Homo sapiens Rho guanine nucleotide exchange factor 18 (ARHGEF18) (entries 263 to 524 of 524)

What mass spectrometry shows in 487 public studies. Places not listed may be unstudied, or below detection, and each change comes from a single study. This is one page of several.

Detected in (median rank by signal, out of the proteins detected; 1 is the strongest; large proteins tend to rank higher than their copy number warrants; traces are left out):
* stem cell-derived cerebral organoids: no. 3400 of 5600 (1 study)
* Panc 10.05 cells: no. 3400 of 5500 (1 study)
* skull bone marrow: no. 3000 of 4300 (1 study)
* DLD-1 cells: no. 4400 of 8900 (3 studies, 3300 to 4400)
* brain endothelial cells: no. 4200 of 8500 (1 study)
* placenta barrier model: no. 3900 of 7000 (1 study)
* liver endothelial cells: no. 4300 of 8400 (1 study)
* SD-1 cells: no. 3500 of 5700 (1 study)
* cancer cell lines: no. 3800 of 6600 (1 study)
* EGI-1 cells: no. 3500 of 5800 (1 study)
* trophectoderm-like cells: no. 4300 of 8600 (1 study)
* Huh7 cells (Homo sapiens with Severe acute respiratory syndrome coronavirus 2): no. 3600 of 5900 (2 studies, 2800 to 4300)
* N/TERT keratinocytes: no. 3200 of 4700 (1 study)
* HUVEC: no. 4300 of 8500 (3 studies, 4200 to 4900)
* SW480 cells: no. 3900 of 6900 (5 studies, 1000 to 5500)
* SH-SY5Y cells: no. 4400 of 8600 (8 studies, middle half 4000 to 5500)
* iPSC-derived midbrain progenitor cells: no. 3800 of 6700 (1 study)
* T47D cells: no. 3500 of 5600 (1 study)
* iPSC-derived macrophages: no. 4000 of 7200 (2 studies, 3400 to 4700)
* BLM cells: no. 4200 of 7700 (1 study)
* skull: no. 3400 of 5100 (1 study)
* HEK293T cells: no. 4100 of 7500 (14 studies, middle half 3800 to 4500)
* exocrine pancreas: no. 3900 of 6700 (1 study)
* OECM-1 cells: no. 3900 of 6700 (1 study)
* MCF10A cells: no. 4100 of 7400 (3 studies, 3200 to 4800)
* SK-MEL-2 cells: no. 4300 of 8000 (1 study)
* H1299 cells: no. 4100 of 7500 (2 studies, 3400 to 4900)
* SK-BR-3 cells: no. 3600 of 5600 (1 study)
* sperm: no. 3900 of 6800 (2 studies, 2900 to 5000)
* HEL92.1.7 cells: no. 3700 of 5800 (1 study)
* TT cells: no. 4300 of 8100 (1 study)
* renal proximal tubular epithelial cells: no. 4200 of 7500 (1 study)
* KM12C cells: no. 4000 of 6800 (1 study)
* K562 cells: no. 4300 of 7800 (6 studies, 790 to 5900)
* NCI-H2030 cells: no. 3900 of 6500 (2 studies, 3100 to 4600)
* NT2-D1 cells: no. 3400 of 4800 (1 study)
* HFF-1 cells: no. 3500 of 5400 (3 studies, 1500 to 4000)
* colorectal tumor: no. 4800 of 10000 (1 study)
* iPSC-derived neural cells: no. 4400 of 8300 (1 study)
* kidney tubular epithelial cells: no. 4700 of 9200 (1 study)
* 293T cells: no. 4200 of 7600 (1 study)
* HFF-1 cells (Homo sapiens with Human betaherpesvirus 5): no. 3500 of 5100 (1 study)
* 293T cells (Homo sapiens with Severe acute respiratory syndrome coronavirus 2): no. 4300 of 7600 (1 study)
* SUM159PT cells: no. 3900 of 6400 (2 studies, 3200 to 4600)
* colon organoids: no. 4200 of 7500 (1 study)
* MCF-7 cells: no. 4400 of 8000 (6 studies, 3900 to 5100)
* renal proximal tubular epithelial cells (Homo sapiens with BK polyomavirus): no. 4300 of 7500 (1 study)
* ovarian clear cell carcinoma cells: no. 3900 of 6100 (1 study)
* aortic smooth muscle cells: no. 3600 of 5300 (1 study)
* LP-1 cells: no. 4500 of 8100 (1 study)
* Merkel cell carcinoma xenograft tumor (Homo sapiens with Mus musculus): no. 5200 of 11000 (1 study)
* PSN1 cells: no. 4700 of 8900 (1 study)
* blastocyst: no. 3800 of 5800 (1 study)
* liver sinusoidal endothelial cells: no. 4200 of 6800 (1 study)
* H441 cells: no. 4500 of 7700 (2 studies, 4300 to 4600)
* aortic endothelial cells: no. 4700 of 8600 (1 study)
* HEL cells: no. 3800 of 5500 (1 study)
* Calu-3 cells (Homo sapiens with Severe acute respiratory syndrome coronavirus 2): no. 4400 of 7400 (3 studies, 3200 to 4900)
* mobilized peripheral blood CD34+ cells: no. 4700 of 8300 (1 study)
* VL-17A cells: no. 4000 of 6100 (1 study)
* dermal microvascular endothelial cells: no. 4200 of 6700 (2 studies, 3800 to 4600)
* IMR-90 cells: no. 4700 of 8100 (1 study)
* OVCAR-8 cells: no. 4200 of 6600 (1 study)
* DAOY cells: no. 4400 of 7000 (1 study)
* A549 cells (Homo sapiens with Simian adenovirus Y25 with Severe acute respiratory syndrome coronavirus 2): no. 4200 of 6400 (1 study)
* patient-derived tumoroids: no. 4300 of 6600 (1 study)
* differentiated neural progenitor cells: no. 4100 of 5900 (1 study)
* kidney tubulointerstitium: no. 4400 of 6800 (1 study)
* HAP1 cells: no. 4500 of 7100 (7 studies, 1800 to 4800)
* kidney cortex: no. 4200 of 6200 (1 study)
* endothelial colony forming cells: no. 4900 of 8300 (1 study)
* synovial fibroblasts: no. 4100 of 6000 (1 study)
* Huh7 cells (Homo sapiens with MERS coronavirus): no. 4500 of 6900 (1 study)
* A549 cells (Homo sapiens with Influenza A virus): no. 5100 of 8800 (2 studies, 4900 to 5200)
* Ishikawa cells: no. 4500 of 6800 (1 study)
* BE(2)-C cells: no. 4700 of 7400 (1 study)
* EBC-1 cells: no. 4600 of 7100 (1 study)
* pancreatic islets: no. 4500 of 6900 (1 study)
* synovial membrane: no. 4500 of 7000 (1 study)
* A-498 cells: no. 4700 of 7400 (1 study)
* cultured cancer cells: no. 5000 of 8300 (1 study)
* fibroblasts: no. 4700 of 7300 (3 studies, 1500 to 4900)
* colorectal cancer organoids: no. 4400 of 6400 (1 study)
* Calu-3 cells: no. 4800 of 7400 (2 studies)
* MAST109 cells: no. 5200 of 8700 (1 study)
* medulloblastoma tumor: no. 5100 of 8300 (1 study)
* GSC456 glioblastoma stem cells: no. 4700 of 7000 (1 study)
* microglia: no. 4800 of 7200 (1 study)
* SEM cells: no. 5100 of 8100 (1 study)
* KM12SM cells: no. 4600 of 6700 (1 study)
* medulloblastoma: no. 5000 of 7700 (2 studies, 4900 to 5000)
* Mast97 cells: no. 5400 of 8700 (1 study)
* ARPE-19 cells: no. 5300 of 8300 (1 study)
* retinal pigment epithelium: no. 4900 of 7100 (1 study)
* SW620 cells: no. 5000 of 7300 (2 studies, 4500 to 5500)
* KCNR cells: no. 5400 of 8700 (1 study)
* iPSC-derived cardiomyocytes: no. 5400 of 8600 (2 studies, 4000 to 6800)
* skin organoid epidermis: no. 4900 of 7100 (1 study)
* LS1034 cells: no. 5200 of 7900 (1 study)
* SU.86.86 cells: no. 5200 of 7900 (1 study)
* neural stem cells: no. 5500 of 8400 (2 studies, 4200 to 6700)
* NCI-H660 cells: no. 5900 of 9500 (1 study)
* mammary xenograft tumor (Homo sapiens with Mus musculus): no. 5500 of 8100 (1 study)
* T-REx-293 cells: no. 6100 of 8900 (1 study)

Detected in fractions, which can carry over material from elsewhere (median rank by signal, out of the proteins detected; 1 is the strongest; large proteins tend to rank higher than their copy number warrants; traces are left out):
* HEK293T cells, SEC61b-positive ER membrane vesicles: no. 360 of 1700 (1 study)
* iPSC-derived astrocytes, culture medium: no. 620 of 3100 (1 study)
* iPSC-derived motor neurons, synaptosomes: no. 680 of 3300 (1 study)
* LS1034 cells, culture medium: no. 1700 of 5700 (1 study)

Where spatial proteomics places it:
* nucleus (UniProt gives cytoplasm and cytoskeleton): U2OS cells, Flp-In 293 cells
* nucleus: CFBE41o- cells

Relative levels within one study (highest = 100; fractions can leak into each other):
* HCC1937 cells 100, HCC1187 cells 94, HCC1569 cells 68, HCC1954 cells 57, down to MCF7 cells 34
* MDA-MB-157 cells 100, T47D cells 67, HCC1143 cells 65, SUM149PT cells 65, down to MCF7 cells 25
* MDA-MB-231 cells 100, HCC1937 cells 69, MDA-MB-453 cells 68, BT-549 cells 65, down to HCC2157 cells 48
* EOL-1 cells 100, ML-2 cells 76, PL-21 cells 66, MM1 cells 59, down to HEL92.1.7 cells 13
* REH cells 100, COG-LL-355h cells 94, COG-LL-394h cells 87, 380 cells 85, down to SEM cells 29
* COR-L24 cells 100, KYSE-270 cells 62, TT cells 44, SU.86.86 cells 20
* Jurkat cells 100, CAL-33 cells 65, HEK293T cells 58, SK-N-AS cells 45
* PH5CH hepatocytes 100, Hep3B cells 74, HLF cells 68, SNU-182 cells 65, down to PLC/PRF/5 cells 6
* A431 cells 100, NCI-H1975 cells 94, Jurkat cells 92, LPS141 cells 91, down to MCF7 cells 36
* PANC-1 cells 100, HPAC cells 90, SW1990 cells 83, AsPC-1 cells 44, down to MIA PaCa-2 cells 28
* PH5CM-LTb1 cells 100, PH5CH-LTm cells 82, PH5CH cells 76, Hep3B cells 57, down to PLC/PRF/5 cells 4
* MOLM-16 cells 100, NOMO-1 cells 57, K562 cells 17
* fractions of HEK293T cells: SEC61b-positive ER membrane vesicles 100, microsomes 21, whole 7

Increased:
* human A375 melanoma cells; riboflavin-deficient vs 1 µM riboflavin medium, 144 h: 1.6x (n=5)
* differentiated epithelial cells of human colon organoids grown in vitro vs stem cells of human colon organoids grown in vitro; differentiated cells vs stem cells: 1.6x (n=3)
* cultured human cells (FamC set); Torin plus ATR inhibitor vs Torin alone: 1.3x (n=4)
* human HCT116 cells with auxin-inducible degron-tagged UPF1; auxin-induced UPF1 depletion (24 h) vs DMSO: 1.5x (n=4)
* human HFFF-TERT fibroblasts, cell-surface glycoprotein enrichment; vaccinia virus infection (18 h) vs mock: 3.5x (n=2)
* human induced pluripotent stem cells 201B7 vs human dermal fibroblasts HDF1388 in culture; iPSC 201B7 vs parental dermal fibroblasts: quantified only in iPSC (n=3)
* human induced pluripotent stem cells differentiated into keratinocytes in culture; day 17 of differentiation vs day 0: 2.1x (n=5)
* human LNCaP cells grown in charcoal-stripped serum medium; 10 nM R1881 vs ethanol vehicle: 1.6x (n=3)
* human MCF10A cells; TGF-β1 (10 days) vs untreated: 1.7x (n=2)
* human MCF-7 breast cancer cells; 3T3-L1A-derived extracellular vesicles (2 µg/ml, 48 h) vs untreated: 1.9x (n=9)
* human MDA-MB-468 breast cancer cells; CD44 siRNA knockdown vs control: 1.5x (n=3)
* human NCI-H1975 lung carcinoma cells; TGF-beta (24 h) vs unstimulated: quantified only in H1975 TGF-beta (n=3)
* human ReNcell neural stem cells differentiated into neurons; day 8 vs day 0 of neuronal induction, 2D culture: 1.3x (n=2)
* human RPE1 cells arrested in G1 with palbociclib; palbociclib 6 days vs 2 days: 1.3x (n=3)
* human RPE1 cells arrested in G1 with palbociclib; palbociclib alone (enlarged) vs palbociclib plus Torin1 for 6 days: 1.5x (n=3)
* human SH-SY5Y neuroblastoma cells; differentiated vs undifferentiated, wild type: 2.9x (n=3)
* human SUM159 breast cancer cells; MZ1-resistant vs parental: 1.9x (n=4)

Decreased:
* human 22Rv1 prostate cancer cells vs human RWPE-1 benign prostate epithelial cells; 22Rv1 prostate cancer cells vs benign RWPE-1 cells, both in MEM: 2.4x (n=3)
* extracellular vesicles isolated from human amniotic fluid; term vs second trimester gestation: 2.8x (n=6)
* primary B cells isolated from human peripheral blood and cultured; EBV infection (2 days) vs uninfected: 1.7x (n=3)
* primary B cells isolated from human peripheral blood and cultured; EBV infection (4 days) vs uninfected: 3x (n=3)
* primary B cells isolated from human peripheral blood and cultured; EBV infection (7 days) vs uninfected: 3.4x (n=3)
* primary B cells isolated from human peripheral blood and cultured; EBV infection (14 days) vs uninfected: 3.7x (n=3)
* primary B cells isolated from human peripheral blood and cultured; EBV infection (28 days) vs uninfected: 4.3x (n=3)
* primary chronic lymphocytic leukemia B cells from peripheral blood of patients, cultured ex vivo; 48 h after BCR stimulation vs before stimulation: 1.6x (n=6)
* primary chronic lymphocytic leukemia B cells from peripheral blood of patients, cultured ex vivo; 96 h after BCR stimulation vs before stimulation: 2.1x (n=6)
* 10-week cortical organoids differentiated from human induced pluripotent stem cells vs human induced pluripotent stem cells (UCLiOO017-A-1 line); cortical organoids (BrainPhys medium) vs undifferentiated iPSCs: 2x (n=3)
* laser-microdissected epithelial cells from human fallopian tube lesions and high-grade serous carcinoma; invasive carcinoma vs FOXJ1-negative epithelium: 1.6x (n=6)
* human HEK293 cells; MRPS27 knockout vs wild type: quantified only in wild-type (n=4)
* human HEK293T cells; cysteine-free medium vs complete medium (24 h): 1.9x (n=4)
* human HL-60 acute myeloid leukemia cells; venetoclax-azacitidine resistant subline vs parental: 2.5x (n=4)
* human HL-60 clone 15 cells; sodium butyrate plus IL-5 (5 days) vs undifferentiated: 1.6x (n=4)
* decellularized extracellular matrix deposited by iPSC-derived cardiac fibroblasts; pro-fibrotic conditions (no bFGF, higher seeding density) vs control (bFGF): 2.1x (n=3)
* human iPSC-derived cardiomyocytes; day 60 vs day 5 of maturation, wild type: 3.7x (n=3)
* human KOLF2.1J iPSCs differentiated into neurons in culture; day 14 of neuronal differentiation vs undifferentiated iPSCs: 1.6x (n=5)
* human KOLF2.1J iPSCs differentiated into neurons in culture; day 21 of neuronal differentiation vs undifferentiated iPSCs: 1.8x (n=5)
* human KOLF2.1J iPSCs differentiated into neurons in culture; day 28 of neuronal differentiation vs undifferentiated iPSCs: 1.7x (n=5)
* human NGN3-inducible iPSC-derived neurons (NGN3m line) differentiated in culture; day 5 vs day 0 of doxycycline-induced NGN3 differentiation: 1.7x (n=3)
* human Ff-I01 iPSCs differentiated into hepatocyte-like cells in 2D culture; day 7 of differentiation vs day 0 iPSCs: 1.5x (n=3)
* human Ff-I01 iPSCs differentiated into hepatocyte-like cells in 2D culture; day 11 of differentiation vs day 0 iPSCs: 1.5x (n=3)
* human Ff-I01 iPSCs differentiated into hepatocyte-like cells in 2D culture; day 13 of differentiation vs day 0 iPSCs: 1.5x (n=3)
* human LNCaP prostate cancer cells vs human RWPE-1 benign prostate epithelial cells; LNCaP prostate cancer cells vs benign RWPE-1 cells, both in MEM: 3.1x (n=3)
* human MCF7 breast cancer cells; tamoxifen-resistant (TAMR) cells with 4-hydroxytamoxifen vs parental cells in normal medium: 1.6x (n=3)
* serum-free culture medium of human MDA-MB-231 breast cancer cells; palbociclib (7 days) vs DMSO: 1.3x (n=3)
* human PaTu-8902 pancreatic cancer cells; 5 uM brequinar (24 h) vs DMSO: 1.3x (n=3)
* human RPE1 cells arrested in G1 with palbociclib; enlarged cells vs contact-inhibited cells, both in palbociclib for 6 days: 1.5x (n=3)
* human SU-DHL-6 diffuse large B cell lymphoma cells; EZH2 inhibitor vs DMSO: 1.5x (n=4)
* PMA-differentiated human THP-1 macrophages vs human THP-1 cells; PMA-differentiated M0 macrophages vs undifferentiated THP-1 monocytes: 2.8x (n=3)

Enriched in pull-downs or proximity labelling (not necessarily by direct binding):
* anti-V5 pull-downs from human A549 cells expressing doxycycline-induced V5-tagged proteins; V5-MSR1 pull-down vs V5-EGFP pull-down, both after IFNα: quantified only in MSR1 IFN (n=3)
* streptavidin pull-downs of biotinylated proteins from human HEK293 DPP9 knockout Flp-In T-REx cells; HA-miniTurboID-DPP9 S730A pull-down vs cells without bait, both with thapsigargin: quantified only in mTB-DPP9 S730A bait (n=2)
* BioID streptavidin pull-downs from human HEK293T cells; TRMT112-BirA* pull-down vs BirA* alone: quantified only in TRMT112 WT (n=5)
* immunoprecipitates from human JJN3 myeloma cells; anti-DCAF1 pull-down vs IgG pull-down, VPR08 (150)-treated cells: quantified only in DCAF1 VPR08 150 (n=3)
* immunoprecipitates from human JJN3 myeloma cells; anti-DCAF1 pull-down vs IgG pull-down, VPR08 (300)-treated cells: 2.7x (n=3)
* RNA-binding protein pull-downs from human Jurkat T cells co-incubated with EVs from RBE cells; EV RNA-tagged pull-down vs control, 3 h co-incubation: quantified only in EV RNA 3 h (n=3)
* streptavidin BioID pull-downs from human LX-2 hepatic stellate cells; BirA-YAP pull-down vs BirA empty: quantified only in BirA-YAP (n=3)
* streptavidin BioID pull-downs from human LX-2 hepatic stellate cells; BirA-TAZ pull-down vs BirA empty: quantified only in BirA-TAZ (n=3)

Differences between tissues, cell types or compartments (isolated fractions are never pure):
* Homo sapiens CD4+ T cells; membrane/organelle fraction vs cytosol, resting cells: 2.5x lower (n=3)
* Homo sapiens; CD8+ T cells vs B cells: 1.9x lower (n=4)
* Homo sapiens; cultured fibroblasts vs cultured keratinocytes: 2.1x higher (n=5)
* human HEK293T cells expressing cleavable epitope-tagged SEC61b; microsomes vs cell lysate: 2.6x higher (n=3)
* Homo sapiens; HepG2 cells vs PH5CH hepatocytes: 4.9x lower (n=3)
* Homo sapiens; HLE cells vs PH5CH hepatocytes: 1.7x lower (n=3)
* Homo sapiens; fibroblast-like synoviocytes vs mesenchymal stromal cells: 3.2x lower (n=5)

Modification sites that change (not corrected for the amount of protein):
* K1238 acetylation (Q6ZSZ5): human JJN3 multiple myeloma cells; KANSL2 knockout vs wild type: 1.3x lower (n=4)
* S1202 phosphorylation (Q6ZSZ5): human D425 medulloblastoma cells; Prostetin (250 nM, 1 h) vs DMSO, both stimulated with bFGF: 1.6x lower (n=3)
* S1202 phosphorylation (Q6ZSZ5): human RPE-1 retinal pigment epithelial cells; DYRK1A(WT)-SFB overexpression vs parental: 1.6x lower (n=4)
* S1202 phosphorylation (Q6ZSZ5): human RPE-1 retinal pigment epithelial cells; kinase-dead DYRK1A(K188R)-SFB vs wild-type DYRK1A-SFB overexpression: 1.4x higher (n=4)
* S1264 phosphorylation (Q6ZSZ5): human BT-474 cells; 10% serum (10 min) vs untreated: 34x lower (n=4)
* S1264 phosphorylation (Q6ZSZ5): human cardiac myocytes (HCM) in culture; 10% serum (10 min) vs untreated: 1.6x lower (n=4)
* S1264 phosphorylation (Q6ZSZ5): human DLD-1 cells; 10% serum (10 min) vs untreated: 2.1x lower (n=4)
* S1264 phosphorylation (Q6ZSZ5): human HaCaT cells; 10% serum (10 min) vs untreated: 65x lower (n=4)
* S1289 phosphorylation (Q6ZSZ5): human HCT116 cells; Salmonella infection for 2 h vs 30 min: 2x lower (n=3)
* S1291 phosphorylation (Q6ZSZ5): human cardiac myocytes (HCM) in culture; 10% serum (10 min) vs untreated: 2x lower (n=4)
* S1291 phosphorylation (Q6ZSZ5): human primary CD8+ T cells; prostaglandin E2 vs untreated: 2.1x lower (n=5)
* S1291 phosphorylation (Q6ZSZ5): human Jurkat T cells; activation for 6 h vs unstimulated: 1.7x lower (n=3)
* S1291 phosphorylation (Q6ZSZ5): human retinal pigment epithelial cells; USP7 inhibitor (4 h) vs untreated: 1.4x lower (n=2)
* S1291 phosphorylation (Q6ZSZ5): differentiated human SGBS adipocytes at day 12; 2 µM rosiglitazone vs solvent control: 1.8x higher (n=4)
* S1291 phosphorylation (Q6ZSZ5): differentiated human SGBS adipocytes at day 12 vs human SGBS preadipocytes; differentiated adipocytes (solvent) vs preadipocytes: 2.1x lower (n=4)
* S1291 phosphorylation (Q6ZSZ5): human skin-derived mast cells cultured from skin; SCF (8 min) vs untreated: 1.6x lower (n=3)
* S1291 phosphorylation (Q6ZSZ5): human skin-derived mast cells cultured from skin; SCF (30 min) vs untreated: 1.7x lower (n=3)
* S1291 phosphorylation (Q6ZSZ5): human skin-derived mast cells cultured from foreskin tissue; SCF (8 min) vs untreated: 1.6x lower (n=3)
* S1291 phosphorylation (Q6ZSZ5): human skin-derived mast cells cultured from foreskin tissue; SCF (30 min) vs untreated: 1.7x lower (n=3)
* S1299 phosphorylation (Q6ZSZ5): human BT-474 cells; 10% serum (10 min) vs untreated: 3.5x lower (n=4)
* S1299 phosphorylation (Q6ZSZ5): human cardiac myocytes (HCM) in culture; 10% serum (10 min) vs untreated: 5.6x lower (n=4)
* S1299 phosphorylation (Q6ZSZ5): human DLD-1 cells; 10% serum (10 min) vs untreated: 7.7x lower (n=4)
* S1299 phosphorylation (Q6ZSZ5): FACS-sorted erythroid cells from in vitro differentiation of human CD34+ hematopoietic stem and progenitor cells; orthochromatic stage vs polychromatophilic stage: 5.1x higher (n=4)
* S1299 phosphorylation (Q6ZSZ5): human HaCaT cells; 10% serum (10 min) vs untreated: 530x lower (n=4)
* S1299 phosphorylation (Q6ZSZ5): human HepG2 cells; 10% serum (10 min) vs untreated: 2.2x lower (n=4)
* S1299 phosphorylation (Q6ZSZ5): human ML-1 cells; 10% serum (10 min) vs untreated: 4.9x lower (n=4)
* S1299 phosphorylation (Q6ZSZ5): human PANC-1 pancreatic carcinoma cells; vvDD-IL2 vaccinia virus infection vs mock: 1.6x lower (n=4)
* S1299 phosphorylation (Q6ZSZ5): human U251 glioblastoma cells; 10 µM ALGERNON (72 h) vs untreated: 2.8x lower (n=4)
* S1312 phosphorylation (Q6ZSZ5): human BL-2 Burkitt lymphoma cells; 30 min anti-IgM stimulation vs unstimulated, both with DMSO solvent: 1.7x higher (n=2)
* S1312 phosphorylation (Q6ZSZ5): human BT-474 cells; 10% serum (10 min) vs untreated: 2.1x higher (n=4)
* S1312 phosphorylation (Q6ZSZ5): human cardiac myocytes (HCM) in culture; 10% serum (10 min) vs untreated: 2.1x higher (n=4)
* S1312 phosphorylation (Q6ZSZ5): human DLD-1 cells; 10% serum (10 min) vs untreated: 3.2x higher (n=4)
* S1312 phosphorylation (Q6ZSZ5): human HepG2 cells; 10% serum (10 min) vs untreated: 1.6x higher (n=4)
* S1312 phosphorylation (Q6ZSZ5): human ML-1 cells; 10% serum (10 min) vs untreated: 2.9x higher (n=4)
* S1312 phosphorylation (Q6ZSZ5): human OVCAR5 ovarian cancer cells; cisplatin for 24 h vs untreated, V5-CT45 cells: 1.8x lower (n=4)
* S1312 phosphorylation (Q6ZSZ5): human WM239a melanoma cells stably expressing BRAF V600E; trametinib (1 µM, 2 h) vs DMSO: 5.7x lower (n=4)
* S1340 phosphorylation (Q6ZSZ5): human BL-2 Burkitt lymphoma cells; 30 min anti-IgM stimulation vs unstimulated, both with DMSO solvent: 1.6x higher (n=2)
* S1340 phosphorylation (Q6ZSZ5): human HepG2 cells; 10% serum (10 min) vs untreated: 5.2x higher (n=4)
* S1348 phosphorylation (Q6ZSZ5): human 5637 bladder cancer cells; hypoxia and glucose deprivation vs normoxia and glucose-replete: quantified only in 5637 normoxia (n=3)
* S1348 phosphorylation (Q6ZSZ5): human BL-2 Burkitt lymphoma cells; 30 min anti-IgM stimulation vs unstimulated, both with DMSO solvent: 5.6x higher (n=2)
* S1348 phosphorylation (Q6ZSZ5): human BT-474 cells; 10% serum (10 min) vs untreated: 55x higher (n=4)
* S1348 phosphorylation (Q6ZSZ5): human cardiac myocytes (HCM) in culture; 10% serum (10 min) vs untreated: 5.3x higher (n=4)
* S1348 phosphorylation (Q6ZSZ5): human DLD-1 cells; 10% serum (10 min) vs untreated: 26x higher (n=4)
* S1348 phosphorylation (Q6ZSZ5): human HaCaT cells; 10% serum (10 min) vs untreated: 17x higher (n=4)
* S1348 phosphorylation (Q6ZSZ5): human HepG2 cells; 10% serum (10 min) vs untreated: 17x higher (n=4)
* S1348 phosphorylation (Q6ZSZ5): human MIA PaCa-2 cells; 10% serum (10 min) vs untreated: 3.8x higher (n=4)
* S1348 phosphorylation (Q6ZSZ5): human ML-1 cells; 10% serum (10 min) vs untreated: 24x higher (n=4)
* S1348 phosphorylation (Q6ZSZ5): human skin-derived mast cells cultured from skin; SCF (8 min) vs untreated: quantified only in SCF 8 min (n=3)
* S1348 phosphorylation (Q6ZSZ5): human skin-derived mast cells cultured from skin; SCF (30 min) vs untreated: quantified only in SCF 30 min (n=3)
* S1348 phosphorylation (Q6ZSZ5): human skin-derived mast cells cultured from foreskin tissue; SCF (8 min) vs untreated: quantified only in SCF 8 min (n=3)
* S1348 phosphorylation (Q6ZSZ5): human skin-derived mast cells cultured from foreskin tissue; SCF (30 min) vs untreated: quantified only in SCF 30 min (n=3)
* S1348 phosphorylation (Q6ZSZ5): human WM239a melanoma cells stably expressing BRAF V600E; trametinib (1 µM, 2 h) vs DMSO: 120x lower (n=4)
* S338 phosphorylation (Q6ZSZ5): human BL-2 Burkitt lymphoma cells; 30 min anti-IgM stimulation vs unstimulated, both with DMSO solvent: 1.5x lower (n=2)
* S338 phosphorylation (Q6ZSZ5): human cardiac myocytes (HCM) in culture; 10% serum (10 min) vs untreated: 15x lower (n=4)
* S350 phosphorylation (Q6ZSZ5): human BL-2 Burkitt lymphoma cells; 30 min anti-IgM stimulation vs unstimulated, both with DMSO solvent: 1.8x higher (n=2)
* S71 phosphorylation (Q6ZSZ5): human Jurkat T cells; activation for 6 h vs unstimulated: 2.7x lower (n=3)
* S85 phosphorylation (Q6ZSZ5): human BL-2 Burkitt lymphoma cells; 30 min anti-IgM stimulation vs unstimulated, both with DMSO solvent: 3.1x higher (n=2)
* S921 phosphorylation (Q6ZSZ5): human OVCAR5 ovarian cancer cells; cisplatin for 24 h vs untreated, V5-CT45 cells: 1.7x higher (n=4)
* S927 phosphorylation (Q6ZSZ5): human BL-2 Burkitt lymphoma cells; 30 min anti-IgM stimulation vs unstimulated, both with DMSO solvent: 1.8x higher (n=2)
* S948 phosphorylation (Q6ZSZ5): human BL-2 Burkitt lymphoma cells; 30 min anti-IgM stimulation vs unstimulated, both with DMSO solvent: 1.7x higher (n=2)
* S948 phosphorylation (Q6ZSZ5): human Jurkat T cells; activation for 18 h vs unstimulated: 1.9x higher (n=3)
* S948 phosphorylation (Q6ZSZ5): human OE19 oesophageal adenocarcinoma cells; lapatinib (24 h) vs DMSO: 2.4x lower (n=3)
* T1148 phosphorylation (Q6ZSZ5): human BT-474 cells; 10% serum (10 min) vs untreated: 5.1x lower (n=4)
* T1148 phosphorylation (Q6ZSZ5): human cardiac myocytes (HCM) in culture; 10% serum (10 min) vs untreated: 1.6x higher (n=4)
* T1345 phosphorylation (Q6ZSZ5): human BL-2 Burkitt lymphoma cells; 30 min anti-IgM stimulation vs unstimulated, both with DMSO solvent: 1.5x lower (n=2)
* T1345 phosphorylation (Q6ZSZ5): human BT-474 cells; 10% serum (10 min) vs untreated: 7.5x higher (n=4)
* T1345 phosphorylation (Q6ZSZ5): human cardiac myocytes (HCM) in culture; 10% serum (10 min) vs untreated: 15x higher (n=4)
* T1345 phosphorylation (Q6ZSZ5): human D425 medulloblastoma cells; bFGF (50 ng/ml, 5 min) vs PBS, both with DMSO pretreatment: 2.1x higher (n=3)
* T1345 phosphorylation (Q6ZSZ5): human D425 medulloblastoma cells; bFGF (50 ng/ml, 5 min) vs PBS, both with Prostetin pretreatment: 2.3x higher (n=3)
* T1345 phosphorylation (Q6ZSZ5): human ML-1 cells; 10% serum (10 min) vs untreated: 20x higher (n=4)
* T1345 phosphorylation (Q6ZSZ5): human RPE-1 retinal pigment epithelial cells; kinase-dead DYRK1A(K188R)-SFB vs wild-type DYRK1A-SFB overexpression: 1.6x higher (n=4)
* T1345 phosphorylation (Q6ZSZ5): human skin-derived mast cells cultured from skin; SCF (8 min) vs untreated: quantified only in SCF 8 min (n=3)
* T1345 phosphorylation (Q6ZSZ5): human skin-derived mast cells cultured from skin; SCF (30 min) vs untreated: quantified only in SCF 30 min (n=3)
* T1345 phosphorylation (Q6ZSZ5): human skin-derived mast cells cultured from foreskin tissue; SCF (8 min) vs untreated: quantified only in SCF 8 min (n=3)
* T1345 phosphorylation (Q6ZSZ5): human skin-derived mast cells cultured from foreskin tissue; SCF (30 min) vs untreated: quantified only in SCF 30 min (n=3)
* T305 phosphorylation (Q6ZSZ5): human BL-2 Burkitt lymphoma cells; 30 min anti-IgM stimulation vs unstimulated, both with DMSO solvent: 1.4x higher (n=2)